Na(+)/H(+) antiporter nhaA 1 Sodium/proton antiporter nhaA 1 (LPU83_1091), Rhizobium favelukesii [W6R640]

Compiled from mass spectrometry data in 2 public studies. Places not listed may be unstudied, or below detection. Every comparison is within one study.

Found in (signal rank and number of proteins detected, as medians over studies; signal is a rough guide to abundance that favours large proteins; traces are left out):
- cultured cells [#270 of 3300 (1 study)]

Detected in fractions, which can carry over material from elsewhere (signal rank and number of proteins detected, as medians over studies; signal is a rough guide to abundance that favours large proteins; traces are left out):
- cultured cells, culture medium [#24 of 1000 (1 study)]
- cultured cells, cytosol [#440 of 1800 (1 study)]